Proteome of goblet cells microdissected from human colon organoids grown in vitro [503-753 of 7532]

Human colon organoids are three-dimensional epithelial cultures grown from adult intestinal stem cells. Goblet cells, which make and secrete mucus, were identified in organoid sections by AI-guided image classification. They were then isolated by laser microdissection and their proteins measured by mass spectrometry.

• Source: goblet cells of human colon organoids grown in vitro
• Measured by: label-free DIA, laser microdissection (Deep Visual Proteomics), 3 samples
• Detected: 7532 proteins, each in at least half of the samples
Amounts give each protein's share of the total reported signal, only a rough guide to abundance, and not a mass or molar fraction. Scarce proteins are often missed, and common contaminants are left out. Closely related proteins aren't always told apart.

SNRPB (Small nuclear ribonucleoprotein-associated proteins B and B') [P14678]: 330 ppm; TOP1 (DNA topoisomerase 1) [P11387]: 330 ppm; COPG1 (Coatomer subunit gamma-1) [Q9Y678]: 330 ppm; DDAH1 (N(G),N(G)-dimethylarginine dimethylaminohydrolase 1) [O94760]: 330 ppm; DSC2 (Desmocollin-2) [Q02487]: 330 ppm; CBR1 (Carbonyl reductase [NADPH] 1) [P16152]: 330 ppm; RAB7A (Ras-related protein Rab-7a) [P51149]: 330 ppm; NAMPT (Nicotinamide phosphoribosyltransferase) [P43490]: 330 ppm; RTN4 (Reticulon-4) [Q9NQC3]: 320 ppm; MYO1D (Unconventional myosin-Id) [O94832]: 320 ppm; SNRPD3 (Small nuclear ribonucleoprotein Sm D3) [P62318]: 320 ppm; SUMO1 (Small ubiquitin-related modifier 1) [P63165]: 320 ppm; SERBP1 (SERPINE1 mRNA-binding protein 1) [Q8NC51]: 320 ppm; RHOA (Transforming protein RhoA) [P61586]: 320 ppm; RPL35 (Large ribosomal subunit protein uL29) [P42766]: 320 ppm; MCM3 (DNA replication licensing factor MCM3) [P25205]: 320 ppm; STT3A (Dolichyl-diphosphooligosaccharide--protein glycosyltransferase subunit STT3A) [P46977]: 320 ppm; PSMD13 (26S proteasome non-ATPase regulatory subunit 13) [Q9UNM6]: 320 ppm; RBBP7 (Histone-binding protein RBBP7) [Q16576]: 320 ppm; PCBD1 (Pterin-4-alpha-carbinolamine dehydratase) [P61457]: 310 ppm; POR (NADPH--cytochrome P450 reductase) [P16435]: 310 ppm; LAMC1 (Laminin subunit gamma-1) [P11047]: 310 ppm.
EIF2S1 (Eukaryotic translation initiation factor 2 subunit 1) [P05198]: 310 ppm; RAB6A (Ras-related protein Rab-6A) [P20340]: 310 ppm; PSMD2 (26S proteasome non-ATPase regulatory subunit 2) [Q13200]: 310 ppm; GLO1 (Lactoylglutathione lyase) [Q04760]: 310 ppm; QSOX1 (Sulfhydryl oxidase 1) [O00391]: 310 ppm; ERH (Enhancer of rudimentary homolog) [P84090]: 310 ppm; UBA1 (Ubiquitin-like modifier-activating enzyme 1) [P22314]: 310 ppm; ALYREF (THO complex subunit 4) [Q86V81]: 310 ppm; SRRM2 (Serine/arginine repetitive matrix protein 2) [Q9UQ35]: 310 ppm; NEDD8 (Ubiquitin-like protein NEDD8) [Q15843]: 310 ppm; PFKL (ATP-dependent 6-phosphofructokinase, liver type) [P17858]: 310 ppm; ITGB4 (Integrin beta-4) [P16144]: 300 ppm; MCM5 (DNA replication licensing factor MCM5) [P33992]: 300 ppm; CD44 (CD44 antigen) [P16070]: 300 ppm; RNPEP (Aminopeptidase B) [Q9H4A4]: 300 ppm; EIF3A (Eukaryotic translation initiation factor 3 subunit A) [Q14152]: 300 ppm; SLIRP (SRA stem-loop-interacting RNA-binding protein, mitochondrial) [Q9GZT3]: 300 ppm; YBX1 (Y-box-binding protein 1) [P67809]: 300 ppm; ACSS2 (Acetyl-coenzyme A synthetase, cytoplasmic) [Q9NR19]: 300 ppm; SCO1 (Protein SCO1 homolog, mitochondrial) [O75880]: 300 ppm; RPL31 (Large ribosomal subunit protein eL31) [P62899]: 300 ppm; TALDO1 (Transaldolase) [P37837]: 300 ppm.
LAP3 (Cytosol aminopeptidase) [P28838]: 300 ppm; RAB8A (Ras-related protein Rab-8A) [P61006]: 300 ppm; IARS1 (Isoleucine--tRNA ligase, cytoplasmic) [P41252]: 300 ppm; GATD3 (Glutamine amidotransferase-like class 1 domain-containing protein 3, mitochondrial) [P0DPI2]: 300 ppm; NDUFS1 (NADH-ubiquinone oxidoreductase 75 kDa subunit, mitochondrial) [P28331]: 300 ppm; OGDH (2-oxoglutarate dehydrogenase complex component E1) [Q02218]: 300 ppm; LAD1 (Ladinin-1) [O00515]: 300 ppm; COX7A2 (Cytochrome c oxidase subunit 7A2, mitochondrial) [P14406]: 300 ppm; ERO1A (ERO1-like protein alpha) [Q96HE7]: 300 ppm; RPS21 (Small ribosomal subunit protein eS21) [P63220]: 300 ppm; HDHD5 (Haloacid dehalogenase-like hydrolase domain-containing 5) [Q9BXW7]: 300 ppm; STOML2 (Stomatin-like protein 2, mitochondrial) [Q9UJZ1]: 300 ppm; NDUFC2 (NADH dehydrogenase [ubiquinone] 1 subunit C2) [O95298]: 300 ppm; ASS1 (Argininosuccinate synthase) [P00966]: 300 ppm; COPB1 (Coatomer subunit beta) [P53618]: 300 ppm; SSBP1 (Single-stranded DNA-binding protein, mitochondrial) [Q04837]: 300 ppm; RCC1 (Regulator of chromosome condensation) [P18754]: 300 ppm; SNRPB2 (U2 small nuclear ribonucleoprotein B'') [P08579]: 300 ppm; SSR4 (Translocon-associated protein subunit delta) [P51571]: 290 ppm; RAD23B (UV excision repair protein RAD23 homolog B) [P54727]: 290 ppm; FBL (rRNA 2'-O-methyltransferase fibrillarin) [P22087]: 290 ppm; ERP44 (Endoplasmic reticulum resident protein 44) [Q9BS26]: 290 ppm.
PARP1 (Poly [ADP-ribose] polymerase 1) [P09874]: 290 ppm; ATP2A2 (Sarcoplasmic/endoplasmic reticulum calcium ATPase 2) [P16615]: 290 ppm; UGP2 (UTP--glucose-1-phosphate uridylyltransferase) [Q16851]: 290 ppm; VAPA (Vesicle-associated membrane protein-associated protein A) [Q9P0L0]: 290 ppm; EIF3C (Eukaryotic translation initiation factor 3 subunit C) [Q99613]: 290 ppm; CCDC18 (Coiled-coil domain-containing protein 18) [Q5T9S5]: 290 ppm; EPPK1 (Epiplakin) [P58107]: 290 ppm; PRDX4 (Peroxiredoxin-4) [Q13162]: 290 ppm; UQCRC2 (Cytochrome b-c1 complex subunit 2, mitochondrial) [P22695]: 290 ppm; MAPK1 (Mitogen-activated protein kinase 1) [P28482]: 290 ppm; CLTA (Clathrin light chain A) [P09496]: 290 ppm; HYOU1 (Hypoxia up-regulated protein 1) [Q9Y4L1]: 290 ppm; PDXDC1 (Pyridoxal-dependent decarboxylase domain-containing protein 1) [Q6P996]: 290 ppm; PSMC4 (26S proteasome regulatory subunit 6B) [P43686]: 290 ppm; HSPA4 (Heat shock 70 kDa protein 4) [P34932]: 290 ppm; RTCB (RNA-splicing ligase RtcB homolog) [Q9Y3I0]: 280 ppm; HMGCS1 (Hydroxymethylglutaryl-CoA synthase, cytoplasmic) [Q01581]: 280 ppm; PDAP1 (28 kDa heat- and acid-stable phosphoprotein) [Q13442]: 280 ppm; TXNRD1 (Thioredoxin reductase 1, cytoplasmic) [Q16881]: 280 ppm; TMSB10 (Thymosin beta-10) [P63313]: 280 ppm; NAP1L4 (Nucleosome assembly protein 1-like 4) [Q99733]: 280 ppm; EIF6 (Eukaryotic translation initiation factor 6) [P56537]: 280 ppm.
CAND1 (Cullin-associated NEDD8-dissociated protein 1) [Q86VP6]: 280 ppm; ATP5PF (ATP synthase peripheral stalk subunit F6, mitochondrial) [P18859]: 280 ppm; VPS35 (Vacuolar protein sorting-associated protein 35) [Q96QK1]: 280 ppm; EIF4A3 (Eukaryotic initiation factor 4A-III) [P38919]: 280 ppm; ILF2 (Interleukin enhancer-binding factor 2) [Q12905]: 280 ppm; CA9 (Carbonic anhydrase 9) [Q16790]: 280 ppm; HMGB2 (High mobility group protein B2) [P26583]: 280 ppm; MARCKS (Myristoylated alanine-rich C-kinase substrate) [P29966]: 280 ppm; DARS1 (Aspartate--tRNA ligase, cytoplasmic) [P14868]: 280 ppm; HNRNPH3 (Heterogeneous nuclear ribonucleoprotein H3) [P31942]: 280 ppm; HNRNPUL2 (Heterogeneous nuclear ribonucleoprotein U-like protein 2) [Q1KMD3]: 280 ppm; RPS24 (Small ribosomal subunit protein eS24) [P62847]: 280 ppm; ECHS1 (Enoyl-CoA hydratase, mitochondrial) [P30084]: 280 ppm; TCERG1 (Transcription elongation regulator 1) [O14776]: 280 ppm; ST13 (Hsc70-interacting protein) [P50502]: 270 ppm; EFHD2 (EF-hand domain-containing protein D2) [Q96C19]: 270 ppm; SLC25A24 (Mitochondrial adenyl nucleotide antiporter SLC25A24) [Q6NUK1]: 270 ppm; HDLBP (Vigilin) [Q00341]: 270 ppm; PRKCSH (Glucosidase 2 subunit beta) [P14314]: 270 ppm; EIF3E (Eukaryotic translation initiation factor 3 subunit E) [P60228]: 270 ppm; RPL10 (Large ribosomal subunit protein uL16) [P27635]: 270 ppm; CDHR3 (Cadherin-related family member 3) [Q6ZTQ4]: 270 ppm.
VARS1 (Valine--tRNA ligase) [P26640]: 270 ppm; PSMD11 (26S proteasome non-ATPase regulatory subunit 11) [O00231]: 270 ppm; P4HA1 (Prolyl 4-hydroxylase subunit alpha-1) [P13674]: 270 ppm; MAPRE1 (Microtubule-associated protein RP/EB family member 1) [Q15691]: 270 ppm; CORO1B (Coronin-1B) [Q9BR76]: 270 ppm; TJP2 (Tight junction protein 2) [Q9UDY2]: 270 ppm; RUVBL2 (RuvB-like 2) [Q9Y230]: 260 ppm; QARS1 (Glutamine--tRNA ligase) [P47897]: 260 ppm; PSME2 (Proteasome activator complex subunit 2) [Q9UL46]: 260 ppm; CHCHD3 (MICOS complex subunit MIC19) [Q9NX63]: 260 ppm; PDCD4 (Programmed cell death protein 4) [Q53EL6]: 260 ppm; ACSL5 (Long-chain-fatty-acid--CoA ligase 5) [Q9ULC5]: 260 ppm; SF3B2 (Splicing factor 3B subunit 2) [Q13435]: 260 ppm; SERPINB6 (Serpin B6) [P35237]: 260 ppm; ZC3HAV1L (Zinc finger CCCH-type antiviral protein 1-like) [Q96H79]: 260 ppm; PSMC5 (26S proteasome regulatory subunit 8) [P62195]: 260 ppm; CAPNS1 (Calpain small subunit 1) [P04632]: 260 ppm; EML4 (Echinoderm microtubule-associated protein-like 4) [Q9HC35]: 260 ppm; ACAT1 (Acetyl-CoA acetyltransferase, mitochondrial) [P24752]: 260 ppm; DDX1 (ATP-dependent RNA helicase DDX1) [Q92499]: 260 ppm; CAD (Multifunctional protein CAD) [P27708]: 260 ppm; SDHB (Succinate dehydrogenase [ubiquinone] iron-sulfur subunit, mitochondrial) [P21912]: 260 ppm.
EIF3D (Eukaryotic translation initiation factor 3 subunit D) [O15371]: 260 ppm; PSMA6 (Proteasome subunit alpha type-6) [P60900]: 260 ppm; TECR (Very-long-chain enoyl-CoA reductase) [Q9NZ01]: 260 ppm; TRAF3IP1 (TRAF3-interacting protein 1) [Q8TDR0]: 260 ppm; RALY (RNA-binding protein Raly) [Q9UKM9]: 260 ppm; SEC61B (Protein transport protein Sec61 subunit beta) [P60468]: 260 ppm; ATP5MF (ATP synthase F(0) complex subunit f, mitochondrial) [P56134]: 260 ppm; GBP1 (Guanylate-binding protein 1) [P32455]: 260 ppm; ANP32B (Acidic leucine-rich nuclear phosphoprotein 32 family member B) [Q92688]: 260 ppm; ANXA3 (Annexin A3) [P12429]: 260 ppm; TOMM20 (Mitochondrial import receptor subunit TOM20 homolog) [Q15388]: 260 ppm; RARS1 (Arginine--tRNA ligase, cytoplasmic) [P54136]: 250 ppm; ACOT7 (Cytosolic acyl coenzyme A thioester hydrolase) [O00154]: 250 ppm; TMED4 (Transmembrane emp24 domain-containing protein 4) [Q7Z7H5]: 250 ppm; AGR3 (Anterior gradient protein 3) [Q8TD06]: 250 ppm; APEX1 (DNA repair nuclease/redox regulator APEX1) [P27695]: 250 ppm; CSE1L (Exportin-2) [P55060]: 250 ppm; EIF3B (Eukaryotic translation initiation factor 3 subunit B) [P55884]: 250 ppm; FAM162A (Protein FAM162A) [Q96A26]: 250 ppm; RCC2 (Protein RCC2) [Q9P258]: 250 ppm; TANGO2 (Transport and Golgi organization protein 2 homolog) [Q6ICL3]: 250 ppm; RUVBL1 (RuvB-like 1) [Q9Y265]: 250 ppm.
DAD1 (Dolichyl-diphosphooligosaccharide--protein glycosyltransferase subunit DAD1) [P61803]: 250 ppm; PSMC6 (26S proteasome regulatory subunit 10B) [P62333]: 250 ppm; MPST (3-mercaptopyruvate sulfurtransferase) [P25325]: 250 ppm; SARS1 (Serine--tRNA ligase, cytoplasmic) [P49591]: 250 ppm; SEC61A1 (Protein transport protein Sec61 subunit alpha isoform 1) [P61619]: 250 ppm; SMAP1 (Stromal membrane-associated protein 1) [Q8IYB5]: 250 ppm; UQCRQ (Cytochrome b-c1 complex subunit 8) [O14949]: 250 ppm; SCP2 (Sterol carrier protein 2) [P22307]: 250 ppm; SNRPD1 (Small nuclear ribonucleoprotein Sm D1) [P62314]: 240 ppm; CNN3 (Calponin-3) [Q15417]: 240 ppm; MAOA (Amine oxidase [flavin-containing] A) [P21397]: 240 ppm; CAPZA2 (F-actin-capping protein subunit alpha-2) [P47755]: 240 ppm; IARS2 (Isoleucine--tRNA ligase, mitochondrial) [Q9NSE4]: 240 ppm; SRRT (Serrate RNA effector molecule homolog) [Q9BXP5]: 240 ppm; FAT3 (Protocadherin Fat 3) [Q8TDW7]: 240 ppm; AKR1A1 (Aldo-keto reductase family 1 member A1) [P14550]: 240 ppm; RAP1B (Ras-related protein Rap-1b) [P61224]: 240 ppm; RPS19 (Small ribosomal subunit protein eS19) [P39019]: 240 ppm; ABHD11 (sn-1-specific diacylglycerol lipase ABHD11) [Q8NFV4]: 240 ppm; FTH1 (Ferritin heavy chain) [P02794]: 240 ppm; NIPSNAP1 (Protein NipSnap homolog 1) [Q9BPW8]: 240 ppm; ABHD14B (Putative protein-lysine deacylase ABHD14B) [Q96IU4]: 240 ppm.
CLDN3 (Claudin-3) [O15551]: 240 ppm; AK4 (Adenylate kinase 4, mitochondrial) [P27144]: 240 ppm; SNRPGP15/SNRPG (Putative small nuclear ribonucleoprotein G-like protein 15) [A8MWD9]: 240 ppm; EPS8L3 (Epidermal growth factor receptor kinase substrate 8-like protein 3) [Q8TE67]: 240 ppm; PSPC1 (Paraspeckle component 1) [Q8WXF1]: 240 ppm; MARS1 (Methionine--tRNA ligase, cytoplasmic) [P56192]: 240 ppm; ACTR1A (Alpha-centractin) [P61163]: 240 ppm; GART (Trifunctional purine biosynthetic protein adenosine-3) [P22102]: 240 ppm; CPSF6 (Cleavage and polyadenylation specificity factor subunit 6) [Q16630]: 240 ppm; RPL38 (Large ribosomal subunit protein eL38) [P63173]: 240 ppm; ITGB6 (Integrin beta-6) [P18564]: 240 ppm; SUMO2 (Small ubiquitin-related modifier 2) [P61956]: 240 ppm; PSMC2 (26S proteasome regulatory subunit 7) [P35998]: 240 ppm; ADH1C (Alcohol dehydrogenase 1C) [P00326]: 240 ppm; GLRX3 (Glutaredoxin-3) [O76003]: 240 ppm; PSMA3 (Proteasome subunit alpha type-3) [P25788]: 230 ppm; SSB (Lupus La protein) [P05455]: 230 ppm; DBI (Acyl-CoA-binding protein) [P07108]: 230 ppm; ARCN1 (Coatomer subunit delta) [P48444]: 230 ppm; AIFM1 (Apoptosis-inducing factor 1, mitochondrial) [O95831]: 230 ppm; ATP6V1A (V-type proton ATPase catalytic subunit A) [P38606]: 230 ppm; SMC4 (Structural maintenance of chromosomes protein 4) [Q9NTJ3]: 230 ppm.
PSMD14 (26S proteasome non-ATPase regulatory subunit 14) [O00487]: 230 ppm; KIF5B (Kinesin-1 heavy chain) [P33176]: 230 ppm; MAPK3 (Mitogen-activated protein kinase 3) [P27361]: 230 ppm; NUDC (Nuclear migration protein nudC) [Q9Y266]: 230 ppm; DDB1 (DNA damage-binding protein 1) [Q16531]: 230 ppm; AP1B1 (AP-1 complex subunit beta-1) [Q10567]: 230 ppm; PSMB4 (Proteasome subunit beta type-4) [P28070]: 230 ppm; PRMT1 (Protein arginine N-methyltransferase 1) [Q99873]: 230 ppm; CPNE3 (Copine-3) [O75131]: 230 ppm; RSL1D1 (Ribosomal L1 domain-containing protein 1) [O76021]: 230 ppm; RNH1 (Ribonuclease inhibitor) [P13489]: 230 ppm; TMX1 (Thioredoxin-related transmembrane protein 1) [Q9H3N1]: 230 ppm; YWHAH (14-3-3 protein eta) [Q04917]: 230 ppm; THRAP3 (Thyroid hormone receptor-associated protein 3) [Q9Y2W1]: 230 ppm; SF3B1 (Splicing factor 3B subunit 1) [O75533]: 230 ppm; SUCLG1 (Succinate--CoA ligase [ADP/GDP-forming] subunit alpha, mitochondrial) [P53597]: 230 ppm; PGAM1 (Phosphoglycerate mutase 1) [P18669]: 230 ppm; PRKAR2A (cAMP-dependent protein kinase type II-alpha regulatory subunit) [P13861]: 230 ppm; SNRPE (Small nuclear ribonucleoprotein E) [P62304]: 230 ppm; BOLA2 (BolA-like protein 2) [Q9H3K6]: 230 ppm; ARPC1B (Actin-related protein 2/3 complex subunit 1B) [O15143]: 230 ppm; CDC42 (Cell division control protein 42 homolog) [P60953]: 230 ppm.
LLGL2 (LLGL scribble cell polarity complex component 2) [Q6P1M3]: 230 ppm; NDUFA9 (NADH dehydrogenase [ubiquinone] 1 alpha subcomplex subunit 9, mitochondrial) [Q16795]: 230 ppm; ANP32A (Acidic leucine-rich nuclear phosphoprotein 32 family member A) [P39687]: 230 ppm; NDUFB11 (NADH dehydrogenase [ubiquinone] 1 beta subcomplex subunit 11, mitochondrial) [Q9NX14]: 230 ppm; GNAI3 (Guanine nucleotide-binding protein G(i) subunit alpha-3) [P08754]: 220 ppm; UGT1A6 (UDP-glucuronosyltransferase 1A6) [P19224]: 220 ppm; GMPS (GMP synthase [glutamine-hydrolyzing]) [P49915]: 220 ppm; HK1 (Hexokinase-1) [P19367]: 220 ppm; PSMD1 (26S proteasome non-ATPase regulatory subunit 1) [Q99460]: 220 ppm; PSMC3 (26S proteasome regulatory subunit 6A) [P17980]: 220 ppm; DSTN (Destrin) [P60981]: 220 ppm; SUCLG2 (Succinate--CoA ligase [GDP-forming] subunit beta, mitochondrial) [Q96I99]: 220 ppm; STARD10 (START domain-containing protein 10) [Q9Y365]: 220 ppm; ITGB1 (Integrin beta-1) [P05556]: 220 ppm; SARNP (SAP domain-containing ribonucleoprotein) [P82979]: 220 ppm; RPL21 (Large ribosomal subunit protein eL21) [P46778]: 220 ppm; CMBL (Carboxymethylenebutenolidase homolog) [Q96DG6]: 220 ppm; GSTK1 (Glutathione S-transferase kappa 1) [Q9Y2Q3]: 220 ppm; AARS1 (Alanine--tRNA ligase, cytoplasmic) [P49588]: 220 ppm; TLN1 (Talin-1) [Q9Y490]: 220 ppm; PRPF8 (Pre-mRNA-processing-splicing factor 8) [Q6P2Q9]: 220 ppm; LAMTOR4 (Ragulator complex protein LAMTOR4) [Q0VGL1]: 220 ppm.
DHX15 (ATP-dependent RNA helicase DHX15) [O43143]: 220 ppm; MESD (LRP chaperone MESD) [Q14696]: 220 ppm; NOP56 (Nucleolar protein 56) [O00567]: 220 ppm; TMED2 (Transmembrane emp24 domain-containing protein 2) [Q15363]: 220 ppm; ECH1 (Delta(3,5)-Delta(2,4)-dienoyl-CoA isomerase, mitochondrial) [Q13011]: 220 ppm; HNRNPA0 (Heterogeneous nuclear ribonucleoprotein A0) [Q13151]: 220 ppm; CTSD (Cathepsin D) [P07339]: 220 ppm; NSDHL (Sterol-4-alpha-carboxylate 3-dehydrogenase, decarboxylating) [Q15738]: 220 ppm; CHGA (Chromogranin-A) [P10645]: 210 ppm.